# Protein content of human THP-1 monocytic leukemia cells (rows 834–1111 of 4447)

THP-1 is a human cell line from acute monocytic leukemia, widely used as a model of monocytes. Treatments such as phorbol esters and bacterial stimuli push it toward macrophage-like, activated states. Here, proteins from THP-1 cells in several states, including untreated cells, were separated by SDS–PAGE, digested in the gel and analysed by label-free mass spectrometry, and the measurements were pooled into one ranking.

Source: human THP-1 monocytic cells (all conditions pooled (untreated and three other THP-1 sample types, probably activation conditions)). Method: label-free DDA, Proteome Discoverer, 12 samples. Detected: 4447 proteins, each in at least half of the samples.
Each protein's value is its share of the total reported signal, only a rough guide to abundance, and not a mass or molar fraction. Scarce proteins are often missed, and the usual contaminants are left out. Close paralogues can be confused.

rank	gene name	protein name	abundance (%)
834	PPOX	Protoporphyrinogen oxidase	0.018
835	AP2M1	AP-2 complex subunit mu	0.018
836	GLRX3	Glutaredoxin-3	0.018
837	PLEK	Pleckstrin	0.018
838	SUPT5H	Transcription elongation factor SPT5	0.018
839	G3BP1	Ras GTPase-activating protein-binding protein 1	0.018
840	GRHPR	Glyoxylate reductase/hydroxypyruvate reductase	0.018
841	OGDH	2-oxoglutarate dehydrogenase complex component E1	0.018
842	ATL3	Atlastin-3	0.017
843	CNPY3	Protein canopy homolog 3	0.017
844	NDUFS2	NADH dehydrogenase [ubiquinone] iron-sulfur protein 2, mitochondrial	0.017
845	ERLIN1	Erlin-1	0.017
846	SRPRA	Signal recognition particle receptor subunit alpha	0.017
847	PSAT1	Phosphoserine aminotransferase	0.017
848	NAP1L4	Nucleosome assembly protein 1-like 4	0.017
849	CSTF3	Cleavage stimulation factor subunit 3	0.017
850	SEC61A1	Protein transport protein Sec61 subunit alpha isoform 1	0.017
851	ISG15	Ubiquitin-like protein ISG15	0.017
852	EPB41L2	Band 4.1-like protein 2	0.017
853	TBCD	Tubulin-specific chaperone D	0.017
854	ECHDC1	Ethylmalonyl-CoA decarboxylase	0.017
855	EIF3J	Eukaryotic translation initiation factor 3 subunit J	0.017
856	RPL28	Large ribosomal subunit protein eL28	0.017
857	FABP4	Fatty acid-binding protein, adipocyte	0.017
858	NDUFS3	NADH dehydrogenase [ubiquinone] iron-sulfur protein 3, mitochondrial	0.017
859	TAP2	Antigen peptide transporter 2	0.017
860	RPS28	Small ribosomal subunit protein eS28	0.017
861	CD44	CD44 antigen	0.017
862	PPP3CA	Protein phosphatase 3 catalytic subunit alpha	0.017
863	RPS6KA1	Ribosomal protein S6 kinase alpha-1	0.017
864	CSRP1	Cysteine and glycine-rich protein 1	0.017
865	NDUFA9	NADH dehydrogenase [ubiquinone] 1 alpha subcomplex subunit 9, mitochondrial	0.017
866	VAT1	Synaptic vesicle membrane protein VAT-1 homolog	0.017
867	BAK1	Bcl-2 homologous antagonist/killer	0.017
868	LRRC57	Leucine-rich repeat-containing protein 57	0.017
869	PEA15	Astrocytic phosphoprotein PEA-15	0.017
870	CELF2	CUGBP Elav-like family member 2	0.017
871	PSMD14	26S proteasome non-ATPase regulatory subunit 14	0.017
872	GLS	Glutaminase kidney isoform, mitochondrial	0.017
873	H2AX	Histone H2AX	0.016
874	UCHL5	Ubiquitin carboxyl-terminal hydrolase isozyme L5	0.016
875	CAPN2	Calpain-2 catalytic subunit	0.016
876	NAMPT	Nicotinamide phosphoribosyltransferase	0.016
877	EIF4G2	Eukaryotic translation initiation factor 4 gamma 2	0.016
878	TCERG1	Transcription elongation regulator 1	0.016
879	PECAM1	Platelet endothelial cell adhesion molecule	0.016
880	C1QBP	Complement component 1 Q subcomponent-binding protein, mitochondrial	0.016
881	ARHGAP45	Rho GTPase-activating protein 45	0.016
882	UBA7	Ubiquitin-like modifier-activating enzyme 7	0.016
883	SARNP	SAP domain-containing ribonucleoprotein	0.016
884	LAMTOR1	Ragulator complex protein LAMTOR1	0.016
885	COASY	Bifunctional coenzyme A synthase	0.016
886	PICALM	Phosphatidylinositol-binding clathrin assembly protein	0.016
887	PCMT1	Protein-L-isoaspartate(D-aspartate) O-methyltransferase	0.016
888	RAB8B	Ras-related protein Rab-8B	0.016
889	EIF3F	Eukaryotic translation initiation factor 3 subunit F	0.016
890	ATP5F1D	ATP synthase F(1) complex subunit delta, mitochondrial	0.016
891	ATP6V1H	V-type proton ATPase subunit H	0.016
892	RTRAF	RNA transcription, translation and transport factor protein	0.016
893	ARPC1A	Actin-related protein 2/3 complex subunit 1A	0.016
894	HNRNPA0	Heterogeneous nuclear ribonucleoprotein A0	0.016
895	SDHB	Succinate dehydrogenase [ubiquinone] iron-sulfur subunit, mitochondrial	0.016
896	PSMC1	26S proteasome regulatory subunit 4	0.016
897	NCF1	Neutrophil cytosol factor 1	0.016
898	VPS26A	Vacuolar protein sorting-associated protein 26A	0.016
899	SEC24C	Protein transport protein Sec24C	0.016
900	SEC31A	Protein transport protein Sec31A	0.016
901	EVL	Ena/VASP-like protein	0.016
902	SH3KBP1	SH3 domain-containing kinase-binding protein 1	0.016
903	LBR	Delta(14)-sterol reductase LBR	0.016
904	UMPS	Uridine 5'-monophosphate synthase	0.016
905	DKC1	H/ACA ribonucleoprotein complex subunit DKC1	0.016
906	HNRNPR	Heterogeneous nuclear ribonucleoprotein R	0.016
907	PLEC	Plectin	0.016
908	RAB13	Ras-related protein Rab-13	0.016
909	RIGI	Antiviral innate immune response receptor RIG-I	0.015
910	SRP72	Signal recognition particle subunit SRP72	0.015
911	SYNGR2	Synaptogyrin-2	0.015
912	ERH	Enhancer of rudimentary homolog	0.015
913	PRMT5	Protein arginine N-methyltransferase 5	0.015
914	PSME3	Proteasome activator complex subunit 3	0.015
915	YBX1	Y-box-binding protein 1	0.015
916	TAP1	Antigen peptide transporter 1	0.015
917	RAB10	Ras-related protein Rab-10	0.015
918	MTDH	Protein LYRIC	0.015
919	ALDH2	Aldehyde dehydrogenase, mitochondrial	0.015
920	ARHGEF1	Rho guanine nucleotide exchange factor 1	0.015
921	PLPBP	Pyridoxal phosphate homeostasis protein	0.015
922	ARF4	ADP-ribosylation factor 4	0.015
923	KYNU	Kynureninase	0.015
924	RPS21	Small ribosomal subunit protein eS21	0.015
925	DNPH1	5-hydroxymethyl-dUMP N-hydrolase	0.015
926	ASAH1	Acid ceramidase	0.015
927	GBA1	Lysosomal acid glucosylceramidase	0.015
928	NIPSNAP3A	Protein NipSnap homolog 3A	0.015
929	MGST3	Glutathione S-transferase 3, mitochondrial	0.015
930	PPM1G	Protein phosphatase 1G	0.015
931	PGAM5	Serine/threonine-protein phosphatase PGAM5, mitochondrial	0.015
932	SH3GLB1	Endophilin-B1	0.015
933	GFUS	GDP-L-fucose synthase	0.015
934	CTBP1	C-terminal-binding protein 1	0.015
935	SNRNP70	U1 small nuclear ribonucleoprotein 70 kDa	0.015
936	GET3	ATPase GET3	0.015
937	CYBB	NADPH oxidase 2	0.015
938	GLOD4	Glyoxalase domain-containing protein 4	0.015
939	TMCO1	Calcium load-activated calcium channel	0.015
940	EIF6	Eukaryotic translation initiation factor 6	0.015
941	RBM39	RNA-binding protein 39	0.015
942	HDAC1	Histone deacetylase 1	0.015
943	LRRC8C	Volume-regulated anion channel subunit LRRC8C	0.014
944	PDLIM1	PDZ and LIM domain protein 1	0.014
945	CPT1A	Carnitine O-palmitoyltransferase 1, liver isoform	0.014
946	PITPNB	Phosphatidylinositol transfer protein beta isoform	0.014
947	AP1M1	AP-1 complex subunit mu-1	0.014
948	GFM1	Elongation factor G, mitochondrial	0.014
949	DCK	Deoxycytidine kinase	0.014
950	MYDGF	Myeloid-derived growth factor	0.014
951	VPS4B	Vacuolar protein sorting-associated protein 4B	0.014
952	AHSA1	Activator of 90 kDa heat shock protein ATPase homolog 1	0.014
953	ACTR1A	Alpha-centractin	0.014
954	UBA6	Ubiquitin-like modifier-activating enzyme 6	0.014
955	CAPRIN1	Caprin-1	0.014
956	NDUFA10	NADH dehydrogenase [ubiquinone] 1 alpha subcomplex subunit 10, mitochondrial	0.014
957	AK3	GTP:AMP phosphotransferase AK3, mitochondrial	0.014
958	ATAD3A	ATPase family AAA domain-containing protein 3A	0.014
959	SF3A3	Splicing factor 3A subunit 3	0.014
960	LRRC47	Leucine-rich repeat-containing protein 47	0.014
961	SRP68	Signal recognition particle subunit SRP68	0.014
962	RBM3	RNA-binding protein 3	0.014
963	TXNL1	Thioredoxin-like protein 1	0.014
964	APMAP	Adipocyte plasma membrane-associated protein	0.014
965	HLA-C	HLA class I histocompatibility antigen, C alpha chain	0.014
966	CTSZ	Cathepsin Z	0.014
967	MYO1E	Unconventional myosin-Ie	0.014
968	MTHFD2	Bifunctional methylenetetrahydrofolate dehydrogenase/cyclohydrolase, mitochondrial	0.014
969	CRTAP	Cartilage-associated protein	0.014
970	ACAT2	Acetyl-CoA acetyltransferase, cytosolic	0.014
971	IFIT3	Interferon-induced protein with tetratricopeptide repeats 3	0.014
972	GSTM3	Glutathione S-transferase Mu 3	0.014
973	SEC11A	Signal peptidase complex catalytic subunit SEC11A	0.014
974	UBE2K	Ubiquitin-conjugating enzyme E2 K	0.014
975	TRIM21	E3 ubiquitin-protein ligase TRIM21	0.014
976	IL4I1	L-amino-acid oxidase	0.014
977	CD63	CD63 antigen	0.014
978	EEA1	Early endosome antigen 1	0.014
979	BID	BH3-interacting domain death agonist	0.014
980	DCTN1	Dynactin subunit 1	0.014
981	VPS29	Vacuolar protein sorting-associated protein 29	0.014
982	ARHGAP4	Rho GTPase-activating protein 4	0.014
983	OAS2	2'-5'-oligoadenylate synthase 2	0.014
984	QKI	KH domain-containing RNA-binding protein QKI	0.014
985	PDXK	Pyridoxal kinase	0.014
986	ATP6V1C1	V-type proton ATPase subunit C 1	0.014
987	FARSA	Phenylalanine--tRNA ligase alpha subunit	0.014
988	NOP58	Nucleolar protein 58	0.014
989	COPZ1	Coatomer subunit zeta-1	0.013
990	BCLAF1	Bcl-2-associated transcription factor 1	0.013
991	PNPT1	Polyribonucleotide nucleotidyltransferase 1, mitochondrial	0.013
992	MOGS	Mannosyl-oligosaccharide glucosidase	0.013
993	EIF3D	Eukaryotic translation initiation factor 3 subunit D	0.013
994	UFL1	E3 UFM1-protein ligase 1	0.013
995	CRKL	Crk-like protein	0.013
996	MOB1B	MOB kinase activator 1B	0.013
997	NCSTN	Nicastrin	0.013
998	GRK2	Beta-adrenergic receptor kinase 1	0.013
999	EIF2AK2	Interferon-induced, double-stranded RNA-activated protein kinase	0.013
1000	FAU	Ubiquitin-like FUBI-ribosomal protein eS30 fusion protein	0.013
1001	S100A6	Protein S100-A6	0.013
1002	MCTS1	Malignant T-cell-amplified sequence 1	0.013
1003	NIT2	Omega-amidase NIT2	0.013
1004	PTPN7	Tyrosine-protein phosphatase non-receptor type 7	0.013
1005	DDX19A	ATP-dependent RNA helicase DDX19A	0.013
1006	HAT1	Histone acetyltransferase type B catalytic subunit	0.013
1007	CTSA	Lysosomal protective protein	0.013
1008	KLC1	Kinesin light chain 1	0.013
1009	IPO9	Importin-9	0.013
1010	EIF5	Eukaryotic translation initiation factor 5	0.013
1011	TCIRG1	V-type proton ATPase 116 kDa subunit a 3	0.013
1012	MTPN	Myotrophin	0.013
1013	PLOD3	Multifunctional procollagen lysine hydroxylase and glycosyltransferase LH3	0.013
1014	NENF	Neudesin	0.013
1015	STOM	Stomatin	0.013
1016	RAB6A	Ras-related protein Rab-6A	0.013
1017	DPM1	Dolichol-phosphate mannosyltransferase subunit 1	0.013
1018	ADSL	Adenylosuccinate lyase	0.013
1019	CNP	2',3'-cyclic-nucleotide 3'-phosphodiesterase	0.013
1020	FAH	Fumarylacetoacetase	0.013
1021	BROX	BRO1 domain-containing protein BROX	0.013
1022	NUP93	Nuclear pore complex protein Nup93	0.013
1023	RAB21	Ras-related protein Rab-21	0.013
1024	VAPA	Vesicle-associated membrane protein-associated protein A	0.013
1025	PSMD4	26S proteasome non-ATPase regulatory subunit 4	0.013
1026	LACTB2	Endoribonuclease LACTB2	0.013
1027	TAOK3	Serine/threonine-protein kinase TAO3	0.013
1028	UBE2M	NEDD8-conjugating enzyme Ubc12	0.013
1029	IRAG2	Inositol 1,4,5-triphosphate receptor associated 2	0.013
1030	SMC1A	Structural maintenance of chromosomes protein 1A	0.013
1031	PSMB10	Proteasome subunit beta type-10	0.013
1032	HMGA1	High mobility group protein HMG-I/HMG-Y	0.013
1033	ACOX3	Peroxisomal acyl-coenzyme A oxidase 3	0.012
1034	USP14	Ubiquitin carboxyl-terminal hydrolase 14	0.012
1035	SRI	Sorcin	0.012
1036	STK26	Serine/threonine-protein kinase 26	0.012
1037	LPCAT2	Lysophosphatidylcholine acyltransferase 2	0.012
1038	PFDN5	Prefoldin subunit 5	0.012
1039	XPOT	Exportin-T	0.012
1040	CAMK2D	Calcium/calmodulin-dependent protein kinase type II subunit delta	0.012
1041	RPA1	Replication protein A 70 kDa DNA-binding subunit	0.012
1042	ARHGAP18	Rho GTPase-activating protein 18	0.012
1043	TMEM109	Voltage-gated monoatomic cation channel TMEM109	0.012
1044	PRTN3	Myeloblastin	0.012
1045	SCPEP1	Retinoid-inducible serine carboxypeptidase	0.012
1046	QPRT	Nicotinate-nucleotide pyrophosphorylase [carboxylating]	0.012
1047	KTN1	Kinectin	0.012
1048	USP7	Ubiquitin carboxyl-terminal hydrolase 7	0.012
1049	EIF3G	Eukaryotic translation initiation factor 3 subunit G	0.012
1050	RAB27A	Ras-related protein Rab-27A	0.012
1051	PML	Protein PML	0.012
1052	TSN	Translin	0.012
1053	AIP	AH receptor-interacting protein	0.012
1054	TCEA1	Transcription elongation factor A protein 1	0.012
1055	ERMP1	Endoplasmic reticulum metallopeptidase 1	0.012
1056	STRAP	Serine-threonine kinase receptor-associated protein	0.012
1057	SRP9	Signal recognition particle 9 kDa protein	0.012
1058	ARL6IP5	PRA1 family protein 3	0.012
1059	CPPED1	Serine/threonine-protein phosphatase CPPED1	0.012
1060	SEC23B	Protein transport protein Sec23B	0.012
1061	CLEC11A	C-type lectin domain family 11 member A	0.012
1062	SPN	Leukosialin	0.012
1063	STAT3	Signal transducer and activator of transcription 3	0.012
1064	RAB18	Ras-related protein Rab-18	0.012
1065	GUSB	Beta-glucuronidase	0.012
1066	PFDN2	Prefoldin subunit 2	0.012
1067	PPP2R5D	Serine/threonine-protein phosphatase 2A 56 kDa regulatory subunit delta isoform	0.012
1068	DUSP3	Dual specificity protein phosphatase 3	0.012
1069	ACY1	Aminoacylase-1	0.012
1070	AIMP2	Aminoacyl tRNA synthase complex-interacting multifunctional protein 2	0.012
1071	CCAR1	Cell division cycle and apoptosis regulator protein 1	0.012
1072	UQCRFS1	Cytochrome b-c1 complex subunit Rieske, mitochondrial	0.012
1073	THOP1	Thimet oligopeptidase	0.012
1074	TMED9	Transmembrane emp24 domain-containing protein 9	0.012
1075	DARS2	Aspartate--tRNA ligase, mitochondrial	0.012
1076	CDC5L	Cell division cycle 5-like protein	0.012
1077	MPST	3-mercaptopyruvate sulfurtransferase	0.012
1078	MAPK14	Mitogen-activated protein kinase 14	0.012
1079	RCC1	Regulator of chromosome condensation	0.012
1080	RHOA	Transforming protein RhoA	0.012
1081	BSG	Basigin	0.012
1082	LARP1	La-related protein 1	0.012
1083	ELOB	Elongin-B	0.012
1084	MCCC2	Methylcrotonoyl-CoA carboxylase beta chain, mitochondrial	0.012
1085	VTA1	Vacuolar protein sorting-associated protein VTA1 homolog	0.012
1086	ADSS2	Adenylosuccinate synthetase isozyme 2	0.012
1087	ELOC	Elongin-C	0.012
1088	PLCB2	1-phosphatidylinositol 4,5-bisphosphate phosphodiesterase beta-2	0.012
1089	FKBP3	Peptidyl-prolyl cis-trans isomerase FKBP3	0.011
1090	NCBP1	Nuclear cap-binding protein subunit 1	0.011
1091	EIF4H	Eukaryotic translation initiation factor 4H	0.011
1092	LSM3	U6 snRNA-associated Sm-like protein LSm3	0.011
1093	NDUFA13	NADH dehydrogenase [ubiquinone] 1 alpha subcomplex subunit 13	0.011
1094	MAP2K2	Dual specificity mitogen-activated protein kinase kinase 2	0.011
1095	TARDBP	TAR DNA-binding protein 43	0.011
1096	GLA	Alpha-galactosidase A	0.011
1097	NUP155	Nuclear pore complex protein Nup155	0.011
1098	SNX6	Sorting nexin-6	0.011
1099	P3H1	Prolyl 3-hydroxylase 1	0.011
1100	RBM12	RNA-binding protein 12	0.011
1101	CMAS	N-acylneuraminate cytidylyltransferase	0.011
1102	NLN	Neurolysin, mitochondrial	0.011
1103	NAGA	Alpha-N-acetylgalactosaminidase	0.011
1104	GSPT1	Eukaryotic peptide chain release factor GTP-binding subunit ERF3A	0.011
1105	GDI1	Rab GDP dissociation inhibitor alpha	0.011
1106	RBM25	RNA-binding protein 25	0.011
1107	SFXN1	Sideroflexin-1	0.011
1108	CBX5	Chromobox protein homolog 5	0.011
1109	RAB3GAP2	Rab3 GTPase-activating protein non-catalytic subunit	0.011
1110	GLB1	Beta-galactosidase	0.011
1111	TIAL1	Nucleolysin TIAR	0.011